**LDB16, Protein LDB16, Saccharomyces cerevisiae [P25587]**

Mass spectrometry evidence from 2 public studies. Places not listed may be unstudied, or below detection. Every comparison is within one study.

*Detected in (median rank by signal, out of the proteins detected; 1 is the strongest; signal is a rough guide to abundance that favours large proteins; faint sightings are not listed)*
• cultured cells: no. 2200 of 3900 (1 study)

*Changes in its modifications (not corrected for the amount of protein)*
• S241 phosphorylation (P25587): starvation vs exponential growth — Saccharomyces cerevisiae BY4741 cells — 1.9× higher (n=2)
• T180 and/or T184 phosphorylation (P25587): starvation vs exponential growth — Saccharomyces cerevisiae BY4741 cells — 2.2× lower (n=2)